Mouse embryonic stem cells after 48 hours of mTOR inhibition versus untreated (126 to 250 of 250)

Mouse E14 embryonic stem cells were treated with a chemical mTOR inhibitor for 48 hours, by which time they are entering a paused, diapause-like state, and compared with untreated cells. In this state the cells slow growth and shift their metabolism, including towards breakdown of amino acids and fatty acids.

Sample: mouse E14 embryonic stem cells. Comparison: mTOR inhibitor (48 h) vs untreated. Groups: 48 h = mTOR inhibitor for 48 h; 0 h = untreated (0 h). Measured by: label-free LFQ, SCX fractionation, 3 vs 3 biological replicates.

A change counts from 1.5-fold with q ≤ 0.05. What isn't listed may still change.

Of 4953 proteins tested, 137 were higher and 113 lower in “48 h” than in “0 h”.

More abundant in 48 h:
- Epcam – Epithelial cell adhesion molecule; 1.9-fold, 3/3 agree
- Znf326 – DBIRD complex subunit ZNF326; 1.9-fold, 3/3 agree
- Cecr2 – Chromatin remodeling regulator CECR2; 1.9-fold, 3/3 agree
- Ppox – Protoporphyrinogen oxidase; 1.8-fold, 3/3 agree
- Tom1 – Target of Myb1 membrane trafficking protein; 1.8-fold, 3/3 agree
- Txnip – Thioredoxin-interacting protein; 1.8-fold, 3/3 agree
- Tmsb15b1 – Thymosin beta; 1.8-fold, 3/3 agree
- Dhtkd1 – 2-oxoadipate dehydrogenase complex component E1; 1.8-fold, 3/3 agree
- Atad2 – ATPase family AAA domain-containing protein 2; 1.8-fold, 3/3 agree
- Hdhd5 – Haloacid dehalogenase-like hydrolase domain-containing 5; 1.8-fold, 3/3 agree
- Rprd1a – Regulation of nuclear pre-mRNA domain-containing protein 1A; 1.8-fold, 3/3 agree
- Mccc2 – Methylcrotonoyl-CoA carboxylase beta chain, mitochondrial; 1.8-fold, 3/3 agree
- Mccc1 – Methylcrotonoyl-CoA carboxylase subunit alpha, mitochondrial; 1.8-fold, 3/3 agree
- Kmt2d – Histone-lysine N-methyltransferase 2D; 1.8-fold, 3/3 agree
- Asph – Aspartyl/asparaginyl beta-hydroxylase; 1.8-fold, 3/3 agree
- Huwe1 – E3 ubiquitin-protein ligase HUWE1; 1.8-fold, 3/3 agree
- Ptbp2 – Polypyrimidine tract-binding protein 2; 1.8-fold, 3/3 agree
- Glrx – Glutaredoxin-1; 1.8-fold, 3/3 agree
- Gstm1 – Glutathione S-transferase Mu 1; 1.8-fold, 3/3 agree
- Nadk2 – NAD kinase 2, mitochondrial; 1.8-fold, 3/3 agree
- Nid2 – Nidogen-2; 1.8-fold, 3/3 agree
- Mllt10 – Protein AF-10; 1.7-fold, 3/3 agree
- Igf2r – Cation-independent mannose-6-phosphate receptor; 1.7-fold, 3/3 agree
- Marcks – Myristoylated alanine-rich C-kinase substrate; 1.7-fold, 3/3 agree
- Ctps2 – CTP synthase 2; 1.7-fold, 3/3 agree
- Msh3 – DNA mismatch repair protein Msh3; 1.7-fold, 3/3 agree
- Anxa11 – Annexin A11; 1.7-fold, 3/3 agree
- Psap – Prosaposin; 1.7-fold, 3/3 agree
- Iqgap2 – Ras GTPase-activating-like protein IQGAP2; 1.7-fold, 3/3 agree
- Ptprk – Receptor-type tyrosine-protein phosphatase kappa; 1.7-fold, 3/3 agree
- Mtor – Serine/threonine-protein kinase mTOR; 1.7-fold, 3/3 agree
- Lama5 – Laminin subunit alpha-5; 1.7-fold, 3/3 agree
- Slc27a2 – Long-chain fatty acid transport protein 2; 1.7-fold, 3/3 agree
- Nipbl – Nipped-B-like protein; 1.7-fold, 3/3 agree
- Nid1 – Nidogen-1; 1.7-fold, 3/3 agree
- Basp1 – Brain acid soluble protein 1; 1.7-fold, 3/3 agree
- Arhgap32 – Rho GTPase-activating protein 32; 1.7-fold, 3/3 agree
- H1-5 – Histone H1.5; 1.7-fold, 3/3 agree
- Angel2 – Protein angel homolog 2; 1.7-fold, 3/3 agree
- Znf512 – Zinc finger protein 512; 1.7-fold, 3/3 agree
- Spint1 – Kunitz-type protease inhibitor 1; 1.7-fold, 3/3 agree
- Bcas3 – BCAS3 microtubule associated cell migration factor; 1.7-fold, 3/3 agree
- Gcat – 2-amino-3-ketobutyrate coenzyme A ligase, mitochondrial; 1.7-fold, 3/3 agree
- Slc12a7 – Solute carrier family 12 member 7; 1.6-fold, 3/3 agree
- Hibch – 3-hydroxyisobutyryl-CoA hydrolase, mitochondrial; 1.6-fold, 3/3 agree
- Zmynd8 – Zinc finger, MYND-type containing 8; 1.6-fold, 3/3 agree
- Rptor – Regulatory-associated protein of mTOR; 1.6-fold, 3/3 agree
- Ddx59 – Probable ATP-dependent RNA helicase DDX59; 1.6-fold, 3/3 agree
- Ubr7 – Putative E3 ubiquitin-protein ligase UBR7; 1.6-fold, 3/3 agree
- Aldh1b1 – Aldehyde dehydrogenase X, mitochondrial; 1.6-fold, 3/3 agree
- Pycard – Apoptosis-associated speck-like protein containing a CARD; 1.6-fold, 3/3 agree
- Prdx5 – Peroxiredoxin-5, mitochondrial; 1.6-fold, 3/3 agree
- Afdn – Afadin; 1.6-fold, 3/3 agree
- Magi1 – Membrane-associated guanylate kinase, WW and PDZ domain-containing protein 1; 1.6-fold, 3/3 agree
- Spin1 – Spindlin-1; 1.6-fold, 3/3 agree
- Mical1 – [F-actin]-monooxygenase MICAL1; 1.6-fold, 3/3 agree
- Pycr2 – Pyrroline-5-carboxylate reductase 2; 1.6-fold, 3/3 agree
- Kat6b – Histone acetyltransferase KAT6B; 1.6-fold, 3/3 agree
- Smarcb1 – SWI/SNF-related matrix-associated actin-dependent regulator of chromatin subfamily B member 1; 1.6-fold, 3/3 agree
- Bckdha – 2-oxoisovalerate dehydrogenase subunit alpha, mitochondrial; 1.6-fold, 3/3 agree
- Atl3 – Atlastin-3; 1.6-fold, 3/3 agree
- Tet1 – Methylcytosine dioxygenase TET1; 1.6-fold, 3/3 agree
- Epb41l1 – Band 4.1-like protein 1; 1.6-fold, 3/3 agree
- Prkcsh – Glucosidase 2 subunit beta; 1.6-fold, 3/3 agree
- Akr1e2 – 1,5-anhydro-D-fructose reductase; 1.6-fold, 3/3 agree
- Igf2bp3 – Insulin-like growth factor 2 mRNA-binding protein 3; 1.6-fold, 3/3 agree
- Sin3a – Paired amphipathic helix protein Sin3a; 1.5-fold, 3/3 agree
- Pola1 – DNA polymerase alpha catalytic subunit; 1.5-fold, 3/3 agree
- Dppa4 – Developmental pluripotency-associated protein 4; 1.5-fold, 3/3 agree
- Hnrnpul1 – Heterogeneous nuclear ribonucleoprotein U-like protein 1; 1.5-fold, 3/3 agree
- Hp1bp3 – Heterochromatin protein 1-binding protein 3; 1.5-fold, 3/3 agree
- Rmdn3 – Regulator of microtubule dynamics protein 3; 1.5-fold, 3/3 agree
- Kntc1 – Kinetochore-associated protein 1; 1.5-fold, 3/3 agree
- Cdk5rap2 – CDK5 regulatory subunit-associated protein 2; 1.5-fold, 3/3 agree

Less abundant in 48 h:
- Skp2 – S-phase kinase-associated protein 2; 1.7-fold, 3/3 agree
- Gls – Glutaminase kidney isoform, mitochondrial; 1.7-fold, 3/3 agree
- Larp4 – La-related protein 4; 1.7-fold, 3/3 agree
- Lire1 – LINE-1 retrotransposable element ORF1 protein; 1.7-fold, 3/3 agree
- Eef1d – Elongation factor 1-delta; 1.7-fold, 3/3 agree
- Lias – Lipoyl synthase, mitochondrial; 1.7-fold, 3/3 agree
- Eef1g – Elongation factor 1-gamma; 1.7-fold, 3/3 agree
- Dnaja2 – DnaJ homolog subfamily A member 2; 1.7-fold, 3/3 agree
- Tfdp1 – Transcription factor Dp-1; 1.7-fold, 3/3 agree
- Edrf1 – Erythroid differentiation-related factor 1; 1.7-fold, 3/3 agree
- Lrrc59 – Leucine-rich repeat-containing protein 59; 1.7-fold, 3/3 agree
- Eif3f – Eukaryotic translation initiation factor 3 subunit F; 1.7-fold, 3/3 agree
- Nmt1 – Glycylpeptide N-tetradecanoyltransferase 1; 1.7-fold, 3/3 agree
- Aar2 – Protein AAR2 homolog; 1.7-fold, 3/3 agree
- Actr1b – Beta-centractin; 1.7-fold, 3/3 agree
- Rmnd5a – E3 ubiquitin-protein ligase RMND5A; 1.6-fold, 3/3 agree
- Nufip1 – FMR1-interacting protein NUFIP1; 1.6-fold, 3/3 agree
- Gnl2 – Nucleolar GTP-binding protein 2; 1.6-fold, 3/3 agree
- Gsk3b – Glycogen synthase kinase-3 beta; 1.6-fold, 3/3 agree
- Snap29 – Synaptosomal-associated protein 29; 1.6-fold, 3/3 agree
- Pdlim7 – PDZ and LIM domain protein 7; 1.6-fold, 3/3 agree
- Ube2z – Ubiquitin-conjugating enzyme E2 Z; 1.6-fold, 3/3 agree
- Mrpl27 – Large ribosomal subunit protein bL27m; 1.6-fold, 3/3 agree
- Cdca7 – Cell division cycle-associated protein 7; 1.6-fold, 3/3 agree
- Eif2a – Eukaryotic translation initiation factor 2A; 1.6-fold, 3/3 agree
- Flnc – Filamin-C; 1.6-fold, 3/3 agree
- Eef2 – Elongation factor 2; 1.6-fold, 3/3 agree
- Rps18 – Small ribosomal subunit protein uS13; 1.6-fold, 3/3 agree
- Pabpc4 – Polyadenylate-binding protein; 1.6-fold, 3/3 agree
- Riok3 – Serine/threonine-protein kinase RIO3; 1.6-fold, 3/3 agree
- Nars1 – Asparagine--tRNA ligase, cytoplasmic; 1.6-fold, 3/3 agree
- Ehd1 – EH domain-containing protein 1; 1.6-fold, 3/3 agree
- Eif3k – Eukaryotic translation initiation factor 3 subunit K; 1.6-fold, 3/3 agree
- Eif3e – Eukaryotic translation initiation factor 3 subunit E; 1.6-fold, 3/3 agree
- Unc45a – Protein unc-45 homolog A; 1.6-fold, 3/3 agree
- Glul – Glutamine synthetase; 1.6-fold, 3/3 agree
- Dimt1 – Dimethyladenosine transferase; 1.6-fold, 3/3 agree
- Rrm2 – Ribonucleoside-diphosphate reductase subunit M2; 1.6-fold, 3/3 agree
- Ckap2 – Cytoskeleton-associated protein 2; 1.6-fold, 3/3 agree
- Ercc6l – DNA excision repair protein ERCC-6-like; 1.6-fold, 3/3 agree
- Ppp2r1b – Serine/threonine-protein phosphatase 2A 65 kDa regulatory subunit A beta isoform; 1.6-fold, 3/3 agree
- Rps5 – Small ribosomal subunit protein uS7; 1.6-fold, 3/3 agree
- Tars1 – Threonine--tRNA ligase 1, cytoplasmic; 1.5-fold, 3/3 agree
- Aen – Apoptosis-enhancing nuclease; 1.5-fold, 3/3 agree
- Lasp1 – LIM and SH3 domain protein 1; 1.5-fold, 3/3 agree
- Mpp1 – 55 kDa erythrocyte membrane protein; 1.5-fold, 3/3 agree
- Ddx24 – ATP-dependent RNA helicase DDX24; 1.5-fold, 3/3 agree
- Rps2 – Small ribosomal subunit protein uS5; 1.5-fold, 3/3 agree
- Znf622 – Cytoplasmic 60S subunit biogenesis factor ZNF622; 1.5-fold, 3/3 agree
- Cct2 – T-complex protein 1 subunit beta; 1.5-fold, 3/3 agree
- Mrpl12 – Large ribosomal subunit protein bL12m; 1.5-fold, 3/3 agree